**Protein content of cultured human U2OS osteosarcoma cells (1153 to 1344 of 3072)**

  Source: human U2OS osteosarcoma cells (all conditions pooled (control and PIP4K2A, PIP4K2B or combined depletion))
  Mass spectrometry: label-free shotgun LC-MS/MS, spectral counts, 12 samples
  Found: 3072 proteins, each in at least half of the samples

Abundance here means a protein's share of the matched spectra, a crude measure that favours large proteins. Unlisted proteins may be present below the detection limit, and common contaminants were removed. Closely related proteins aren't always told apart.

| rank | gene | name | abundance (%) | detected in |
| --- | --- | --- | --- | --- |
| 1153 | RALA | Ras-related protein Ral-A | 0.023 | 12/12 |
| 1154 | CYB5B | Cytochrome b5 type B | 0.022 | 12/12 |
| 1155 | SPATS2L | SPATS2-like protein | 0.022 | 12/12 |
| 1156 | SRP14 | Signal recognition particle 14 kDa protein | 0.022 | 12/12 |
| 1157 | MLEC | Malectin | 0.022 | 12/12 |
| 1158 | ACOX1 | Peroxisomal acyl-coenzyme A oxidase 1 | 0.022 | 12/12 |
| 1159 | DNPEP | Aspartyl aminopeptidase | 0.022 | 12/12 |
| 1160 | CELF1 | CUGBP Elav-like family member 1 | 0.022 | 12/12 |
| 1161 | BAX | Apoptosis regulator BAX | 0.022 | 12/12 |
| 1162 | PAFAH1B1 | Platelet-activating factor acetylhydrolase IB subunit beta | 0.022 | 12/12 |
| 1163 | PAGE2 | P antigen family member 2 | 0.022 | 12/12 |
| 1164 | CTNND1 | Catenin delta-1 | 0.022 | 12/12 |
| 1165 | LRRFIP1 | Leucine-rich repeat flightless-interacting protein 1 | 0.022 | 12/12 |
| 1166 | SUCLG1 | Succinate--CoA ligase [ADP/GDP-forming] subunit alpha, mitochondrial | 0.022 | 12/12 |
| 1167 | ECI1 | Enoyl-CoA delta isomerase 1, mitochondrial | 0.022 | 12/12 |
| 1168 | COPS8 | COP9 signalosome complex subunit 8 | 0.022 | 12/12 |
| 1169 | CMPK1 | UMP-CMP kinase | 0.022 | 12/12 |
| 1170 | UTP20 | Small subunit processome component 20 homolog | 0.022 | 12/12 |
| 1171 | MPST | 3-mercaptopyruvate sulfurtransferase | 0.022 | 12/12 |
| 1172 | WDR75 | WD repeat-containing protein 75 | 0.022 | 12/12 |
| 1173 | H1-0 | Histone H1.0 | 0.022 | 12/12 |
| 1174 | NCAPH | Condensin complex subunit 2 | 0.022 | 12/12 |
| 1175 | ARPC3 | Actin-related protein 2/3 complex subunit 3 | 0.022 | 12/12 |
| 1176 | MAP2K1 | Dual specificity mitogen-activated protein kinase kinase 1 | 0.022 | 12/12 |
| 1177 | PDCD5 | Programmed cell death protein 5 | 0.022 | 12/12 |
| 1178 | HNRNPUL2 | Heterogeneous nuclear ribonucleoprotein U-like protein 2 | 0.022 | 12/12 |
| 1179 | EEF1E1 | Eukaryotic translation elongation factor 1 epsilon-1 | 0.022 | 12/12 |
| 1180 | MOV10 | Helicase MOV-10 | 0.022 | 12/12 |
| 1181 | MTPN | Myotrophin | 0.022 | 12/12 |
| 1182 | PRPS2 | Ribose-phosphate pyrophosphokinase 2 | 0.022 | 12/12 |
| 1183 | SMTN | Smoothelin | 0.022 | 11/12 |
| 1184 | M6PR | Cation-dependent mannose-6-phosphate receptor | 0.022 | 12/12 |
| 1185 | MAGEB2 | Melanoma-associated antigen B2 | 0.022 | 12/12 |
| 1186 | RBM3 | RNA-binding protein 3 | 0.022 | 12/12 |
| 1187 | SNRNP40 | U5 small nuclear ribonucleoprotein 40 kDa protein | 0.021 | 12/12 |
| 1188 | RPL19 | Large ribosomal subunit protein eL19 | 0.021 | 12/12 |
| 1189 | GRB2 | Growth factor receptor-bound protein 2 | 0.021 | 12/12 |
| 1190 | PARVA | Alpha-parvin | 0.021 | 12/12 |
| 1191 | EIF1 | Eukaryotic translation initiation factor 1 | 0.021 | 12/12 |
| 1192 | PTRH2 | Peptidyl-tRNA hydrolase 2, mitochondrial | 0.021 | 12/12 |
| 1193 | PGLS | 6-phosphogluconolactonase | 0.021 | 12/12 |
| 1194 | GMFB | Glia maturation factor beta | 0.021 | 12/12 |
| 1195 | POP1 | Ribonucleases P/MRP protein subunit POP1 | 0.021 | 12/12 |
| 1196 | MCCC2 | Methylcrotonoyl-CoA carboxylase beta chain, mitochondrial | 0.021 | 12/12 |
| 1197 | SDHB | Succinate dehydrogenase [ubiquinone] iron-sulfur subunit, mitochondrial | 0.021 | 12/12 |
| 1198 | ARL6IP5 | PRA1 family protein 3 | 0.021 | 12/12 |
| 1199 | BYSL | Bystin | 0.021 | 12/12 |
| 1200 | SGPL1 | Sphingosine-1-phosphate lyase 1 | 0.021 | 12/12 |
| 1201 | SSR4 | Translocon-associated protein subunit delta | 0.021 | 12/12 |
| 1202 | CD44 | CD44 antigen | 0.021 | 12/12 |
| 1203 | POLDIP3 | Polymerase delta-interacting protein 3 | 0.021 | 12/12 |
| 1204 | MMS19 | MMS19 nucleotide excision repair protein homolog | 0.021 | 12/12 |
| 1205 | DNAJC8 | DnaJ homolog subfamily C member 8 | 0.021 | 12/12 |
| 1206 | AKR7A2 | Aflatoxin B1 aldehyde reductase member 2 | 0.021 | 12/12 |
| 1207 | ARL8B | ADP-ribosylation factor-like protein 8B | 0.021 | 12/12 |
| 1208 | PNN | Pinin | 0.021 | 12/12 |
| 1209 | AP3D1 | AP-3 complex subunit delta-1 | 0.021 | 12/12 |
| 1210 | GSTM3 | Glutathione S-transferase Mu 3 | 0.021 | 12/12 |
| 1211 | H2AZ1 | Histone H2A.Z | 0.021 | 12/12 |
| 1212 | CARM1 | Histone-arginine methyltransferase CARM1 | 0.021 | 12/12 |
| 1213 | PUM3 | Pumilio homolog 3 | 0.021 | 12/12 |
| 1214 | FASTKD2 | FAST kinase domain-containing protein 2, mitochondrial | 0.021 | 12/12 |
| 1215 | DIS3 | Exosome complex exonuclease RRP44 | 0.021 | 12/12 |
| 1216 | GSTK1 | Glutathione S-transferase kappa 1 | 0.021 | 12/12 |
| 1217 | OGT | UDP-N-acetylglucosamine--peptide N-acetylglucosaminyltransferase 110 kDa subunit | 0.021 | 12/12 |
| 1218 | KIF23 | Kinesin-like protein KIF23 | 0.021 | 12/12 |
| 1219 | COPE | Coatomer subunit epsilon | 0.021 | 12/12 |
| 1220 | ABHD14B | Putative protein-lysine deacylase ABHD14B | 0.021 | 12/12 |
| 1221 | CLIP1 | CAP-Gly domain-containing linker protein 1 | 0.021 | 12/12 |
| 1222 | CAT | Catalase | 0.021 | 12/12 |
| 1223 | PCYOX1 | Prenylcysteine oxidase 1 | 0.021 | 12/12 |
| 1224 | PTGES3 | Prostaglandin E synthase 3 | 0.021 | 12/12 |
| 1225 | AK4 | Adenylate kinase 4, mitochondrial | 0.021 | 12/12 |
| 1226 | PPIH | Peptidyl-prolyl cis-trans isomerase H | 0.021 | 12/12 |
| 1227 | H1-10 | Histone H1.10 | 0.021 | 12/12 |
| 1228 | ATP5PB | ATP synthase peripheral stalk subunit b, mitochondrial | 0.021 | 12/12 |
| 1229 | BOLA2 | BolA-like protein 2 | 0.02 | 12/12 |
| 1230 | ACTG1 | Actin, cytoplasmic 2 | 0.02 | 12/12 |
| 1231 | RBM8A | RNA-binding protein 8A | 0.02 | 12/12 |
| 1232 | ACP1 | Low molecular weight phosphotyrosine protein phosphatase | 0.02 | 12/12 |
| 1233 | RFC5 | Replication factor C subunit 5 | 0.02 | 12/12 |
| 1234 | TIMM50 | Mitochondrial import inner membrane translocase subunit TIM50 | 0.02 | 12/12 |
| 1235 | SH3BGRL | Adapter SH3BGRL | 0.02 | 12/12 |
| 1236 | SEPTIN10 | Septin-10 | 0.02 | 12/12 |
| 1237 | POLR1C | DNA-directed RNA polymerases I and III subunit RPAC1 | 0.02 | 12/12 |
| 1238 | ADK | Adenosine kinase | 0.02 | 12/12 |
| 1239 | PGRMC2 | Membrane-associated progesterone receptor component 2 | 0.02 | 12/12 |
| 1240 | CLTA | Clathrin light chain A | 0.02 | 12/12 |
| 1241 | PRKAA1 | 5'-AMP-activated protein kinase catalytic subunit alpha-1 | 0.02 | 12/12 |
| 1242 | SRSF3 | Serine/arginine-rich splicing factor 3 | 0.02 | 12/12 |
| 1243 | SNX2 | Sorting nexin-2 | 0.02 | 12/12 |
| 1244 | WDR77 | Methylosome protein WDR77 | 0.02 | 12/12 |
| 1245 | DDX56 | Probable ATP-dependent RNA helicase DDX56 | 0.02 | 12/12 |
| 1246 | USP11 | Ubiquitin carboxyl-terminal hydrolase 11 | 0.02 | 12/12 |
| 1247 | SPR | Sepiapterin reductase | 0.02 | 12/12 |
| 1248 | NXF1 | Nuclear RNA export factor 1 | 0.02 | 12/12 |
| 1249 | BIN1 | Myc box-dependent-interacting protein 1 | 0.02 | 12/12 |
| 1250 | WDR43 | WD repeat-containing protein 43 | 0.02 | 12/12 |
| 1251 | FDPS | Farnesyl pyrophosphate synthase | 0.02 | 12/12 |
| 1252 | SEC16A | Protein transport protein Sec16A | 0.02 | 12/12 |
| 1253 | SH3GL1 | Endophilin-A2 | 0.02 | 12/12 |
| 1254 | CSTF1 | Cleavage stimulation factor subunit 1 | 0.02 | 12/12 |
| 1255 | GRHPR | Glyoxylate reductase/hydroxypyruvate reductase | 0.02 | 12/12 |
| 1256 | NOL6 | Nucleolar protein 6 | 0.02 | 12/12 |
| 1257 | DNAAF5 | Dynein axonemal assembly factor 5 | 0.02 | 12/12 |
| 1258 | SNRPF | Small nuclear ribonucleoprotein F | 0.02 | 12/12 |
| 1259 | CRYAB | Alpha-crystallin B chain | 0.02 | 12/12 |
| 1260 | SIN3A | Paired amphipathic helix protein Sin3a | 0.02 | 12/12 |
| 1261 | PFKL | ATP-dependent 6-phosphofructokinase, liver type | 0.02 | 12/12 |
| 1262 | CCDC6 | Coiled-coil domain-containing protein 6 | 0.02 | 12/12 |
| 1263 | CLINT1 | Clathrin interactor 1 | 0.02 | 12/12 |
| 1264 | PFKM | ATP-dependent 6-phosphofructokinase, muscle type | 0.02 | 12/12 |
| 1265 | MRPL19 | Large ribosomal subunit protein bL19m | 0.02 | 12/12 |
| 1266 | BCAT1 | Branched-chain-amino-acid aminotransferase, cytosolic | 0.02 | 12/12 |
| 1267 | PNPO | Pyridoxine-5'-phosphate oxidase | 0.02 | 12/12 |
| 1268 | CRK | Adapter molecule crk | 0.02 | 12/12 |
| 1269 | IGF2R | Cation-independent mannose-6-phosphate receptor | 0.02 | 12/12 |
| 1270 | RSU1 | Ras suppressor protein 1 | 0.02 | 12/12 |
| 1271 | CEBPZ | CCAAT/enhancer-binding protein zeta | 0.02 | 12/12 |
| 1272 | TPM3 | Tropomyosin alpha-3 chain | 0.02 | 12/12 |
| 1273 | RPL36 | Large ribosomal subunit protein eL36 | 0.02 | 12/12 |
| 1274 | BAIAP2 | BAR/IMD domain-containing adapter protein 2 | 0.02 | 12/12 |
| 1275 | NUDT1 | Oxidized purine nucleoside triphosphate hydrolase | 0.02 | 12/12 |
| 1276 | DNAJC13 | DnaJ homolog subfamily C member 13 | 0.02 | 12/12 |
| 1277 | PGM3 | Phosphoacetylglucosamine mutase | 0.02 | 12/12 |
| 1278 | MRPS2 | Small ribosomal subunit protein uS2m | 0.02 | 12/12 |
| 1279 | GIPC1 | PDZ domain-containing protein GIPC1 | 0.02 | 12/12 |
| 1280 | TIPRL | TIP41-like protein | 0.02 | 12/12 |
| 1281 | TPX2 | Targeting protein for Xklp2 | 0.02 | 12/12 |
| 1282 | TRIP13 | Pachytene checkpoint protein 2 homolog | 0.02 | 12/12 |
| 1283 | AIP | AH receptor-interacting protein | 0.02 | 12/12 |
| 1284 | EIF2B5 | Translation initiation factor eIF2B subunit epsilon | 0.02 | 12/12 |
| 1285 | PAPSS2 | Bifunctional 3'-phosphoadenosine 5'-phosphosulfate synthase 2 | 0.02 | 12/12 |
| 1286 | MRPL11 | Large ribosomal subunit protein uL11m | 0.02 | 12/12 |
| 1287 | RAE1 | mRNA export factor RAE1 | 0.019 | 12/12 |
| 1288 | SOD2 | Superoxide dismutase [Mn], mitochondrial | 0.019 | 12/12 |
| 1289 | ACACA | Acetyl-CoA carboxylase 1 | 0.019 | 12/12 |
| 1290 | RDX | Radixin | 0.019 | 12/12 |
| 1291 | UQCRB | Cytochrome b-c1 complex subunit 7 | 0.019 | 12/12 |
| 1292 | CPOX | Oxygen-dependent coproporphyrinogen-III oxidase, mitochondrial | 0.019 | 12/12 |
| 1293 | DNAJB11 | DnaJ homolog subfamily B member 11 | 0.019 | 12/12 |
| 1294 | COX4I1 | Cytochrome c oxidase subunit 4 isoform 1, mitochondrial | 0.019 | 12/12 |
| 1295 | PRKAR2A | cAMP-dependent protein kinase type II-alpha regulatory subunit | 0.019 | 12/12 |
| 1296 | HAT1 | Histone acetyltransferase type B catalytic subunit | 0.019 | 12/12 |
| 1297 | LONP1 | Lon protease homolog, mitochondrial | 0.019 | 12/12 |
| 1298 | ARFGAP1 | ADP-ribosylation factor GTPase-activating protein 1 | 0.019 | 11/12 |
| 1299 | PAFAH1B2 | Platelet-activating factor acetylhydrolase IB subunit alpha2 | 0.019 | 12/12 |
| 1300 | ZW10 | Centromere/kinetochore protein zw10 homolog | 0.019 | 12/12 |
| 1301 | ZMPSTE24 | CAAX prenyl protease 1 homolog | 0.019 | 12/12 |
| 1302 | NUP62 | Nuclear pore glycoprotein p62 | 0.019 | 12/12 |
| 1303 | SLC1A5 | Neutral amino acid transporter B(0) | 0.019 | 12/12 |
| 1304 | PWP2 | Periodic tryptophan protein 2 homolog | 0.019 | 12/12 |
| 1305 | COX5B | Cytochrome c oxidase subunit 5B, mitochondrial | 0.019 | 12/12 |
| 1306 | CDK2 | Cyclin-dependent kinase 2 | 0.019 | 12/12 |
| 1307 | BLMH | Bleomycin hydrolase | 0.019 | 12/12 |
| 1308 | RIC8A | Chaperone Ric-8A | 0.019 | 12/12 |
| 1309 | GGH | Gamma-glutamyl hydrolase | 0.019 | 12/12 |
| 1310 | PDCD6 | Programmed cell death protein 6 | 0.019 | 12/12 |
| 1311 | EIF2B3 | Translation initiation factor eIF2B subunit gamma | 0.019 | 12/12 |
| 1312 | ELOB | Elongin-B | 0.019 | 12/12 |
| 1313 | EIF3K | Eukaryotic translation initiation factor 3 subunit K | 0.019 | 12/12 |
| 1314 | CPSF7 | Cleavage and polyadenylation specificity factor subunit 7 | 0.019 | 12/12 |
| 1315 | UTP14A | U3 small nucleolar RNA-associated protein 14 homolog A | 0.019 | 12/12 |
| 1316 | DDAH2 | Putative hydrolase DDAH2 | 0.019 | 11/12 |
| 1317 | GLRX | Glutaredoxin-1 | 0.019 | 12/12 |
| 1318 | XPOT | Exportin-T | 0.019 | 12/12 |
| 1319 | GPHN | Gephyrin | 0.019 | 12/12 |
| 1320 | CAST | Calpastatin | 0.019 | 12/12 |
| 1321 | VBP1 | Prefoldin subunit 3 | 0.019 | 12/12 |
| 1322 | CLNS1A | Methylosome subunit pICln | 0.019 | 12/12 |
| 1323 | NDUFS3 | NADH dehydrogenase [ubiquinone] iron-sulfur protein 3, mitochondrial | 0.019 | 12/12 |
| 1324 | PFDN6 | Prefoldin subunit 6 | 0.019 | 12/12 |
| 1325 | EIF2B1 | Translation initiation factor eIF2B subunit alpha | 0.019 | 12/12 |
| 1326 | PGM2L1 | Glucose 1,6-bisphosphate synthase | 0.019 | 12/12 |
| 1327 | CCNB1 | G2/mitotic-specific cyclin-B1 | 0.019 | 12/12 |
| 1328 | IFI16 | Gamma-interferon-inducible protein 16 | 0.019 | 12/12 |
| 1329 | DPY30 | Protein dpy-30 homolog | 0.019 | 12/12 |
| 1330 | SFXN3 | Sideroflexin-3 | 0.018 | 12/12 |
| 1331 | THOP1 | Thimet oligopeptidase | 0.018 | 12/12 |
| 1332 | FAF2 | FAS-associated factor 2 | 0.018 | 12/12 |
| 1333 | TPM4 | Tropomyosin alpha-4 chain | 0.018 | 12/12 |
| 1334 | PMPCA | Mitochondrial-processing peptidase subunit alpha | 0.018 | 12/12 |
| 1335 | TATDN1 | Deoxyribonuclease TATDN1 | 0.018 | 12/12 |
| 1336 | UNC45A | Protein unc-45 homolog A | 0.018 | 12/12 |
| 1337 | FTO | Alpha-ketoglutarate-dependent dioxygenase FTO | 0.018 | 12/12 |
| 1338 | GNS | N-acetylglucosamine-6-sulfatase | 0.018 | 12/12 |
| 1339 | NDRG1 | Protein NDRG1 | 0.018 | 12/12 |
| 1340 | STK26 | Serine/threonine-protein kinase 26 | 0.018 | 12/12 |
| 1341 | GIGYF2 | GRB10-interacting GYF protein 2 | 0.018 | 12/12 |
| 1342 | EMG1 | Ribosomal RNA small subunit methyltransferase NEP1 | 0.018 | 12/12 |
| 1343 | EML4 | Echinoderm microtubule-associated protein-like 4 | 0.018 | 12/12 |
| 1344 | GTPBP4 | GTP-binding protein 4 | 0.018 | 12/12 |